== Drosophila melanogaster RFeSP (Cytochrome b-c1 complex subunit Rieske, mitochondrial) ==

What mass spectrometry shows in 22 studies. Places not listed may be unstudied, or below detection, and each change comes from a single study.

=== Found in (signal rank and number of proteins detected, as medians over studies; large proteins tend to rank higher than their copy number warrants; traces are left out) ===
  flight muscle: #99 of 2200 (1 study)
  head: #210 of 4600 (4 studies, 100 to 280)
  whole body: #210 of 3100 (3 studies, 67 to 260)
  larva: #340 of 5100 (2 studies, 220 to 470)
  female reproductive tract: #260 of 1700 (1 study)
  male accessory gland: #330 of 1500 (1 study)
  testis: #690 of 5700 (1 study)
  prepupa: #1200 of 6900 (1 study)
  S2R+ cells: #1100 of 4200 (1 study)
  midgut: #840 of 1400 (3 studies, 640 to 960)
  embryo: #1000 of 1600 (1 study)

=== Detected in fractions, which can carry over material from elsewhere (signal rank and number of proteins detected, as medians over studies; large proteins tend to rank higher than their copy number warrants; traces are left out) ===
  brain, mitochondria: #150 of 2000 (1 study)
  L2-4 cells, soluble nuclear extract: #410 of 3800 (1 study)
  L2-4 cells, final pellet: #430 of 3300 (1 study)
  L2-4 cells, membranes: #520 of 3900 (1 study)
  Kc167 cells, nucleus: #520 of 3600 (1 study)
  L2-4 cells, chromatin: #610 of 3400 (1 study)
  S2 cells, lipid droplets: #700 of 4100 (1 study)

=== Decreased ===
  salm knockdown vs wild type [indirect flight muscles of adult Drosophila melanogaster]: 2.9-fold (n=2)
  0 h RPF vs -4 h RPF [midguts of w1118 Drosophila melanogaster animals]: 1.5-fold (n=4)

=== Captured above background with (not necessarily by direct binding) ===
  Golgi Mgat2-TurboID vs cytosolic V5-TurboID labeling [NeutrAvidin pull-downs of biotinylated proteins from fat body of Drosophila melanogaster larvae 0 h after wing imaginal disc ablation]: 3.1-fold (n=3)
  Myc-GFP-Hakai long pull-down vs Myc-GFP alone [GFP-trap pull-downs from Drosophila S2R+ cells]: quantified only in Hakai long (n=2)

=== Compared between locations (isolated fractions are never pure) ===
  jump muscle vs flight muscle [Drosophila melanogaster]: 14-fold lower (n=2)